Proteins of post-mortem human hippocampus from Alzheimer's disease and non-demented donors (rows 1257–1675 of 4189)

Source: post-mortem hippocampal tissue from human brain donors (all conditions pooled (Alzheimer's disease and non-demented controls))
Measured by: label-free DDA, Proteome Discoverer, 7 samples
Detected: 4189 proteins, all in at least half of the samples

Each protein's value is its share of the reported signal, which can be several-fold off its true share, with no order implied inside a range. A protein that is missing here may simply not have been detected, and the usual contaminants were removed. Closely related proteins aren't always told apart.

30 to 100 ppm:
ACAA1
ACADM
ACAN
ACBD7
ACO1
ACOT13
ACOT9
ACSL3
ACTR3B
ADAM10
ADAM23
ADAP1
AGK
AHSA1
AIDA
AIMP1
AIP
AJM1
AK2
AKT1S1
ALYREF
ANKFY1
ANKS1B
ANXA4
AP1M1
AP3M2
APLP1
APOOL
APPL1
APRT
ARFGEF3
ARHGAP21
ARHGAP35
ARHGAP44
ARHGEF2
ARL6IP5
ASMTL
ASPA
ASPHD2
ATAT1
ATP1B3
ATP5MF
ATP5MJ
BCKDHA
BCR
BDH1
BLVRA
BPNT1
BRSK1
BTBD8
C2CD5
CALU
CAMK4
CARNS1
CARS1
CBSL
CCAR2
CDC42EP1
CDH13
CDV3
CELF2
CHGB
CHORDC1
CKAP4
CLIC1
CLIP1
CMAS
CNBP
CNKSR2
CNN1
CNPY2
COA6
COPA
COPB1
COPS6
COPS7A
COPS8
COTL1
CPLX1
CRKL
CRTC1
CSNK2A1
CSNK2B
CTNND1
CUL3
CYB5B
CYB5R1
CYB5R2
CYRIA
DAAM1
DDB1
DDX3X
DDX6
DEPDC1
DIP2B
DLG1
DLGAP1
DLGAP3
DMWD
DNAJA2
DNAJB1
DNAJB2
DNAJC11
DNM2
DNPH1
DUT
DYNLRB1
ECI2
EDF1
EFR3B
EHD1
EIF2S1
EIF2S3
EIF3A
EIF3C
EIF5
ELFN2
ELMO1
ELOC
EMD
ENTPD2
ERC2
ESYT1
ESYT2
ETFDH
EWSR1
EXOC7
FAHD1
FAM120A
FAM171B
FARP1
FERMT2
FGF1
FIS1
FKBP2
FMN2
FUS
FXYD6
G3BP2
GAS7
GATM
GC
GCSH
GLRX
GMPR2
GNG12
GNPDA1
GPC1
GPR158
GPRC5B
GPS1
GRIA1
GRIA3
GRIN1
GRIN2B
GSTM2
GUK1
H2AC1
HDHD2
HIBADH
HIBCH
HLA-A
HMGA1
HNMT
HNRNPH3
HPCAL4
HSD17B12
IDH1
IGSF21
ILF2
INF2
INPP4A
IPO7
ISOC1
ITGAV
IVD
JPT1
KCNAB2
KHDRBS1
KIAA1217
KLC2
KYAT3
LAMA2
LGALS3BP
LGALSL
LGI1
LIMCH1
LPP
LRRC57
LRRC7
LYNX1
MACROD1
MADD
MAPK10
MAT2B
MCAM
MCCC1
MCTS1
METTL26
MFF
MICOS13
MPP2
MPST
MRTFB
MTCH1
MTFR1L
MTSS2
MTX2
MVP
MYL12B
MYLK
NAGK
NAMPT
NANS
NBEA
NCOA7
NCS1
NDUFAF2
NDUFC2
NDUFS4
NEO1
NFS1
NHERF2
NID1
NID2
NONO
NRXN1
NT5DC3
NTRK2
NUCB1
NUDC
NUDT3
OPTN
OSBP
P2RX7
PA2G4
PACSIN2
PALM2AKAP2
PALS2
PANK4
PCBD1
PCP4
PDCD5
PDCD6
PDE1A
PDLIM4
PEPD
PEX5L
PFDN2
PFDN6
PGP
PGRMC2
PITPNA
PITRM1
PLCD3
PLD3
PLPBP
PLPP3
PLPPR4
PPM1H
PPP1R2
PPP1R21
PPP1R9B
PPP2R5E
PRAF2
PRELP
PREP
PRKACB
PRPSAP2
PRR36
PRRT3
PRXL2A
PSMA3
PSMA5
PSMA6
PSMB1
PSMB6
PSMC3
PSMC4
PSMC5
PSMD11
PSMD13
PSMD3
PSMD4
PSMD6
PSMD7
PTGES3
PTGR1
PTPRA
PTPRD
PTPRN
RAB11FIP5
RAB27B
RAB3GAP1
RAB5A
RAB5B
RAB6B
RABGGTA
RACK1
RANGAP1
RAP1GAP2
RAP2A
RBBP7
RBM14
RCN2
RELCH
RFTN1
RMDN3
RPL10
RPL13A
RPL15
RPL23
RPL24
RPL27
RPL27A
RPL29
RPL3
RPL35
RPL36
RPLP2
RPN1
RPS12
RPS16
RPS20
RPS25
RPS28
RPS5
RPS6
RPS6KA2
RPS9
RUVBL1
RUVBL2
SAMM50
SARS2
SBDS
SCAMP3
SCARB2
SCG2
SCN2B
SCP2
SEC24C
SERPINA3
SH3GLB1
SHANK1
SHANK2
SIRT5
SLC16A1
SLC1A4
SLC2A1
SLC2A3
SLC32A1
SLC8A1
SLIRP
SLK
SMAP1
SNTB1
SNX12
SNX27
SNX6
SORD
SPARCL1
SPART
SPTB
SQSTM1
SSB
STAM
STAT1
STOML2
STUB1
STUM
STX12
STXBP3
STXBP6
SYNCRIP
SYNE1
SYNM
SYT17
TAF15
TANC2
TARS1
TBC1D24
TBCD
TCEAL5
TECR
TKFC
TMEM205
TMOD1
TMSB10
TNKS1BP1
TNPO1
TNS1
TOMM34
TPM2
TPRG1L
TPT1
TSN
TTC1
TWF2
TXNRD1
UBE2V1
UBR4
UFC1
UPF1
USP9X
VBP1
VGF
VPS29
VPS4A
VPS4B
WASF3
WDR37
WDR44
WFS1
WIPF2
WIPF3
WNK1
WNK2
YES1
ZC2HC1A